# Pseudomonas putida NAD(P)-binding domain-containing protein (PP_0550)

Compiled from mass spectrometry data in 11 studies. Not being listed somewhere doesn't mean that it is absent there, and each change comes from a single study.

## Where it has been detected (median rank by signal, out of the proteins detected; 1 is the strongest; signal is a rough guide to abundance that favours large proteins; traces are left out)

* cultured cells | no. 1100 of 2100 (10 studies, middle half 990 to 1200)

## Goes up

* Pseudomonas putida KT2440 wild-type strain cultures | acetate vs glucose as carbon source | quantified only in WT acetate (n=3)
* Pseudomonas putida KT2440 wild-type cells carrying plasmid pTE518 | 2 g/L isoprenol vs glucose | 1.9x (n=2)
* Pseudomonas putida KT2440 engineered strain 2595 | 24 h vs 8 h in deepwell plates | 1.8x (n=3)
* Pseudomonas putida KT2440 engineered strain 2595 | 48 h vs 8 h in deepwell plates | 1.6x (n=3)
* Pseudomonas putida KT2440 CRISPRi strains engineered for isoprenol production | CRISPRi PP_0813+PP_0814+PP_0815 vs control strain | 1.5x (n=3)

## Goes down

* engineered Pseudomonas putida KT2440 strain 2162 cells | gacA deletion vs parent strain | 1.5x (n=4)
* engineered Pseudomonas putida KT2440 strain grown in M9 minimal medium | p-coumarate added to D-alanine and L-malate vs D-alanine and L-malate alone | 4.7x (n=3)
* Pseudomonas putida KT2440 strain HGL0500 cultured in M9 glucose medium | isoprenol vs no isoprenol | 3.3x (n=3)
* Pseudomonas putida KT2440 CRISPRi strains engineered for isoprenol production | CRISPRi PP_0368+PP_0812+PP_4189 vs control strain | 1.8x (n=3)
* Pseudomonas putida KT2440 CRISPRi strains engineered for isoprenol production | CRISPRi PP_0751+PP_2136 vs control strain | 2.6x (n=3)
* Pseudomonas putida KT2440 CRISPRi strains engineered for isoprenol production | CRISPRi PP_0812+PP_0815+PP_2136 vs control strain | 2.4x (n=3)